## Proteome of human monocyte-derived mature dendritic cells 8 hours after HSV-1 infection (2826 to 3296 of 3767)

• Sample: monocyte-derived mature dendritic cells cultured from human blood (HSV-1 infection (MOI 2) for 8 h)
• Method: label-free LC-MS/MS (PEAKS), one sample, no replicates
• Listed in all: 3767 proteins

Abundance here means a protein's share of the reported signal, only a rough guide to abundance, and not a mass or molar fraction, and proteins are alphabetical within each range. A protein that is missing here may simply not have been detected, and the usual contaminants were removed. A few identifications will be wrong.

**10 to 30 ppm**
symbol	organism
ABCB10	Homo sapiens
ABCB7	Homo sapiens
ABCF2	Homo sapiens
ACACA	Homo sapiens
ACSF3	Homo sapiens
AGAP3	Homo sapiens
AGO1	Homo sapiens
AKT2	Homo sapiens
ALDH3B1	Homo sapiens
AMDHD2	Homo sapiens
ANO10	Homo sapiens
APOBEC3G	Homo sapiens
ARAF	Homo sapiens
ARHGAP26	Homo sapiens
ARL3	Homo sapiens
ARMC8	Homo sapiens
ASAP2	Homo sapiens
ASNS	Homo sapiens
ATG5	Homo sapiens
ATL2	Homo sapiens
AVL9	Homo sapiens
B3GAT3	Homo sapiens
B3GLCT	Homo sapiens
BCCIP	Homo sapiens
BIRC2	Homo sapiens
BRAF	Homo sapiens
BRAP	Homo sapiens
CAB39L	Homo sapiens
CASP8	Homo sapiens
CCAR1	Homo sapiens
CCDC88B	Homo sapiens
CCZ1B	Homo sapiens
CD1A	Homo sapiens
CD1C	Homo sapiens
CD2BP2	Homo sapiens
CD99L2	Homo sapiens
CDKN1B	Homo sapiens
CHERP	Homo sapiens
CLASP2	Homo sapiens
CLIP2	Homo sapiens
CLPB	Homo sapiens
CLPX	Homo sapiens
CLYBL	Homo sapiens
CNOT2	Homo sapiens
COG2	Homo sapiens
COG7	Homo sapiens
CRAT	Homo sapiens
CREB1	Homo sapiens
CSTF1	Homo sapiens
DAB2	Homo sapiens
DAGLB	Homo sapiens
DCP1A	Homo sapiens
DCUN1D3	Homo sapiens
DENND4A	Homo sapiens
DFFA	Homo sapiens
DHCR7	Homo sapiens
DHX16	Homo sapiens
DHX36	Homo sapiens
DICER1	Homo sapiens
DOHH	Homo sapiens
DUSP22	Homo sapiens
EPB41	Homo sapiens
ETFDH	Homo sapiens
EXOC2	Homo sapiens
EXOC4	Homo sapiens
EXOC8	Homo sapiens
EXOSC3	Homo sapiens
FAM91A1	Homo sapiens
FBXO7	Homo sapiens
FCGRT	Homo sapiens
FDXR	Homo sapiens
FEN1	Homo sapiens
FLOT1	Homo sapiens
FNTB	Homo sapiens
FUCA2	Homo sapiens
GABPA	Homo sapiens
GADD45GIP1	Homo sapiens
GBF1	Homo sapiens
GCC1	Homo sapiens
GDE1	Homo sapiens
GEMIN5	Homo sapiens
gG	Human herpesvirus 1
GLYR1	Homo sapiens
GOLGA2	Homo sapiens
GOLM2	Homo sapiens
GRK3	Homo sapiens
GRWD1	Homo sapiens
HARS2	Homo sapiens
HDAC1	Homo sapiens
HEXIM1	Homo sapiens
HMBS	Homo sapiens
HNRNPLL	Homo sapiens
HPS6	Homo sapiens
HSPA14	Homo sapiens
HTATSF1	Homo sapiens
IGLL5	Homo sapiens
INPP5K	Homo sapiens
IPO4	Homo sapiens
IRAK4	Homo sapiens
ITGAV	Homo sapiens
KCMF1	Homo sapiens
LANCL1	Homo sapiens
LARP4B	Homo sapiens
LARS2	Homo sapiens
LDAH	Homo sapiens
LIMCH1	Homo sapiens
LIMD2	Homo sapiens
LMAN2L	Homo sapiens
LRP1	Homo sapiens
LUZP1	Homo sapiens
LYRM7	Homo sapiens
MACF1	Homo sapiens
MAGED2	Homo sapiens
MAN1A1	Homo sapiens
MAN1B1	Homo sapiens
MAP2K3	Homo sapiens
MAP3K20	Homo sapiens
MBD2	Homo sapiens
MCM2	Homo sapiens
MEAK7	Homo sapiens
MECP2	Homo sapiens
MFAP1	Homo sapiens
MICALL1	Homo sapiens
MICOS13	Homo sapiens
MLST8	Homo sapiens
MPI	Homo sapiens
MPST	Homo sapiens
MRE11	Homo sapiens
MRI1	Homo sapiens
MRPL15	Homo sapiens
MRPL3	Homo sapiens
MRPL38	Homo sapiens
MRPL41	Homo sapiens
MRPL44	Homo sapiens
MRPL53	Homo sapiens
MRPS18B	Homo sapiens
MTHFD1L	Homo sapiens
MTHFR	Homo sapiens
MTMR6	Homo sapiens
MTOR	Homo sapiens
MYCBP2	Homo sapiens
NBAS	Homo sapiens
NCS1	Homo sapiens
NDUFA7	Homo sapiens
NEDD8-MDP1	Homo sapiens
NELFA	Homo sapiens
NEMF	Homo sapiens
NFXL1	Homo sapiens
NHP2	Homo sapiens
NLN	Homo sapiens
NOL9	Homo sapiens
NPC1	Homo sapiens
NT5DC1	Homo sapiens
NTMT1	Homo sapiens
NUDT4	Homo sapiens
NUDT9	Homo sapiens
NUP43	Homo sapiens
NUP54	Homo sapiens
OAS1	Homo sapiens
ORAI1	Homo sapiens
OSBPL11	Homo sapiens
OSTM1	Homo sapiens
OTUD4	Homo sapiens
PAIP2	Homo sapiens
PAK1	Homo sapiens
PARP10	Homo sapiens
PCIF1	Homo sapiens
PDCD4	Homo sapiens
PEDS1-UBE2V1	Homo sapiens
PIK3C3	Homo sapiens
POLR2E	Homo sapiens
PPIG	Homo sapiens
PPIL3	Homo sapiens
PPIP5K2	Homo sapiens
PPME1	Homo sapiens
PPP1R12C	Homo sapiens
PPP1R8	Homo sapiens
PRPF38A	Homo sapiens
PRPF4	Homo sapiens
PSTPIP1	Homo sapiens
PTGIR	Homo sapiens
PYGM	Homo sapiens
QNG1	Homo sapiens
RAB20	Homo sapiens
RAB8A	Homo sapiens
RAF1	Homo sapiens
RBBP5	Homo sapiens
RBM17	Homo sapiens
RNF20	Homo sapiens
ROCK1	Homo sapiens
RTN1	Homo sapiens
RYBP	Homo sapiens
SAMD9L	Homo sapiens
SAP18	Homo sapiens
SCFD2	Homo sapiens
SEPT10	Homo sapiens
SH3GLB2	Homo sapiens
SIGLEC9	Homo sapiens
SIL1	Homo sapiens
SKIC3	Homo sapiens
SLAIN2	Homo sapiens
SLC1A4	Homo sapiens
SLC1A5	Homo sapiens
SLC25A12	Homo sapiens
SLC66A3	Homo sapiens
SMAD2	Homo sapiens
SMG9	Homo sapiens
SNX29	Homo sapiens
SRR	Homo sapiens
SRSF9	Homo sapiens
ST3GAL1	Homo sapiens
STAT2	Homo sapiens
STAT4	Homo sapiens
STK39	Homo sapiens
STOM	Homo sapiens
SULT1A3	Homo sapiens
SYVN1	Homo sapiens
TAB1	Homo sapiens
TAF10	Homo sapiens
TAPBPL	Homo sapiens
TARS2	Homo sapiens
TBC1D2	Homo sapiens
THOC6	Homo sapiens
TIMM50	Homo sapiens
TIMM9	Homo sapiens
TMCC3	Homo sapiens
TMEM41A	Homo sapiens
TOR2A	Homo sapiens
TP53I3	Homo sapiens
TRAPPC10	Homo sapiens
TRAPPC13	Homo sapiens
TRM1	Human herpesvirus 1
TRNT1	Homo sapiens
UBE2H	Homo sapiens
UBE2O	Homo sapiens
UBL4A	Homo sapiens
UBQLN4	Homo sapiens
UBXN7	Homo sapiens
UCHL1	Homo sapiens
UCHL5	Homo sapiens
UFSP2	Homo sapiens
UL16	Human herpesvirus 1
UL8	Human herpesvirus 1
UPF2	Homo sapiens
USP11	Homo sapiens
USP47	Homo sapiens
VCPIP1	Homo sapiens
VIPAS39	Homo sapiens
VPS52	Homo sapiens
VPS53	Homo sapiens
WBP11	Homo sapiens
WDR13	Homo sapiens
WDR7	Homo sapiens
WDR82	Homo sapiens
XRCC4	Homo sapiens
YBX1	Homo sapiens
YTHDF2	Homo sapiens
ZC3H7B	Homo sapiens
ZFYVE1	Homo sapiens
ZMAT2	Homo sapiens
ZW10	Homo sapiens

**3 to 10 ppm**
symbol	matched species
ABCC3	Homo sapiens
ACSS1	Homo sapiens
ACTG1	Homo sapiens
ACYP1	Homo sapiens
ADAM17	Homo sapiens
AFTPH	Homo sapiens
AKAP9	Homo sapiens
ALG12	Homo sapiens
ANKHD1	Homo sapiens
AP1G2	Homo sapiens
AQR	Homo sapiens
ASH2L	Homo sapiens
ASRGL1	Homo sapiens
ATAD3A	Homo sapiens
ATL1	Homo sapiens
ATP11B	Homo sapiens
ATP6V0A2	Homo sapiens
ATP9B	Homo sapiens
BCAT1	Homo sapiens
BPNT2	Homo sapiens
BRI3BP	Homo sapiens
BZW2	Homo sapiens
C19orf25	Homo sapiens
CAD	Homo sapiens
CBFB	Homo sapiens
CC2D1B	Homo sapiens
CCR7	Homo sapiens
CD207	Homo sapiens
CD226	Homo sapiens
CDC23	Homo sapiens
CDC27	Homo sapiens
CEP135	Homo sapiens
CETN2	Homo sapiens
CHKB	Homo sapiens
CHM	Homo sapiens
CHMP3	Homo sapiens
CLIC6	Homo sapiens
CNN3	Homo sapiens
COMMD5	Homo sapiens
CPQ	Homo sapiens
CPSF2	Homo sapiens
CRTC2	Homo sapiens
CSTF2T	Homo sapiens
CTNNBL1	Homo sapiens
CUL3	Homo sapiens
DBT	Homo sapiens
DEF6	Homo sapiens
DHX38	Homo sapiens
DHX58	Homo sapiens
DNAJC10	Homo sapiens
DPYD	Homo sapiens
DRG2	Homo sapiens
DUT	Homo sapiens
ECE1	Homo sapiens
ECI2	Homo sapiens
EEFSEC	Homo sapiens
ELMSAN1	Homo sapiens
ENDOD1	Homo sapiens
EPB41L1	Homo sapiens
ERAP2	Homo sapiens
ERBIN	Homo sapiens
ERI3	Homo sapiens
FRMD8	Homo sapiens
FYB1	Homo sapiens
GALNT1	Homo sapiens
GCC2	Homo sapiens
GFER	Homo sapiens
GFM2	Homo sapiens
gM	Human herpesvirus 1
GPAT4	Homo sapiens
GPKOW	Homo sapiens
GRAMD4	Homo sapiens
GTF2E2	Homo sapiens
GTF3C5	Homo sapiens
HEATR3	Homo sapiens
HLA-F	Homo sapiens
HSD17B8	Homo sapiens
ICOSLG	Homo sapiens
IMPACT	Homo sapiens
INPP1	Homo sapiens
IPO11	Homo sapiens
ITGA4	Homo sapiens
ITGAL	Homo sapiens
KDM2B	Homo sapiens
KIAA2013	Homo sapiens
KLC4	Homo sapiens
L3MBTL4	Homo sapiens
LRRC57	Homo sapiens
LRSAM1	Homo sapiens
MAPRE2	Homo sapiens
MIX23	Homo sapiens
MKRN1	Homo sapiens
MLKL	Homo sapiens
MRPL1	Homo sapiens
MRPL19	Homo sapiens
MRPL47	Homo sapiens
MRPL9	Homo sapiens
MRPS27	Homo sapiens
MRPS9	Homo sapiens
MT-ND4	Homo sapiens
MTFR1L	Homo sapiens
MTM1	Homo sapiens
MTMR14	Homo sapiens
MVK	Homo sapiens
MZT2B	Homo sapiens
NAIP	Homo sapiens
NBEAL2	Homo sapiens
NCOA7	Homo sapiens
NDUFA11	Homo sapiens
NEDD1	Homo sapiens
NELFCD	Homo sapiens
NELFE	Homo sapiens
NFYA	Homo sapiens
NMD3	Homo sapiens
NOP2	Homo sapiens
NOTCH2	Homo sapiens
NRBF2	Homo sapiens
NUDCD3	Homo sapiens
OAS3	Homo sapiens
OPTN	Homo sapiens
OXA1L	Homo sapiens
OXR1	Homo sapiens
PAPOLA	Homo sapiens
PARP1	Homo sapiens
PATL1	Homo sapiens
PCYOX1L	Homo sapiens
PFKM	Homo sapiens
PIPSL	Homo sapiens
PLA2G4A	Homo sapiens
PLGRKT	Homo sapiens
PNKP	Homo sapiens
PNPT1	Homo sapiens
POGLUT1	Homo sapiens
POLDIP2	Homo sapiens
POLR2G	Homo sapiens
PPIL4	Homo sapiens
PPP1CC	Homo sapiens
PPP2R5A	Homo sapiens
PRCC	Homo sapiens
PRPF31	Homo sapiens
PSME4	Homo sapiens
PTGR2	Homo sapiens
PUDP	Homo sapiens
RAB29	Homo sapiens
RAB2B	Homo sapiens
RAB4A	Homo sapiens
RABEP2	Homo sapiens
RBBP7	Homo sapiens
RBM22	Homo sapiens
RDH14	Homo sapiens
REPS1	Homo sapiens
RNF40	Homo sapiens
RUBCN	Homo sapiens
SCAF1	Homo sapiens
SCLY	Homo sapiens
SCRN1	Homo sapiens
SIN3A	Homo sapiens
SKIC2	Homo sapiens
SLC7A5	Homo sapiens
SLC9A7	Homo sapiens
SNAP29	Homo sapiens
SPAST	Homo sapiens
SSH3	Homo sapiens
STING1	Homo sapiens
STRIP1	Homo sapiens
SUN2	Homo sapiens
TAB2	Homo sapiens
TANGO2	Homo sapiens
TAOK1	Homo sapiens
TAPT1	Homo sapiens
TBC1D22A	Homo sapiens
TBC1D23	Homo sapiens
TBCC	Homo sapiens
TBCE	Homo sapiens
TCF25	Homo sapiens
TCP11L1	Homo sapiens
TFIP11	Homo sapiens
THOC1	Homo sapiens
TIPRL	Homo sapiens
TLE3	Homo sapiens
TMUB1	Homo sapiens
TSNAX	Homo sapiens
TTC39A	Homo sapiens
TXNL4A	Homo sapiens
UBE2E1	Homo sapiens
UBE2J1	Homo sapiens
UBE2S	Homo sapiens
UGGT2	Homo sapiens
UL9	Human herpesvirus 1
UNC93B1	Homo sapiens
USP10	Homo sapiens
USP19	Homo sapiens
USP25	Homo sapiens
UTRN	Homo sapiens
VPS37A	Homo sapiens
VPS8	Homo sapiens
WDR18	Homo sapiens
WDR91	Homo sapiens
XPO4	Homo sapiens
XPO6	Homo sapiens
YARS2	Homo sapiens
YLPM1	Homo sapiens
YPEL5	Homo sapiens
YY1	Homo sapiens
ZC3H11A	Homo sapiens
ZC3H15	Homo sapiens
ZC3H7A	Homo sapiens
ZER1	Homo sapiens
ZFR	Homo sapiens
ZNF330	Homo sapiens